Title: Neurospora crassa tim8 (Mitochondrial import inner membrane translocase subunit tim8)

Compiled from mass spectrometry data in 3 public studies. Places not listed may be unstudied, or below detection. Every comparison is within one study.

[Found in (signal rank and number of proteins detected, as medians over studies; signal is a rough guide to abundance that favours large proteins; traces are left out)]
* cultured cells  #1400 of 3200 (2 studies, 1300 to 1500)
* conidia  #2100 of 3600 (1 study)
* mycelium  #2300 of 3600 (1 study)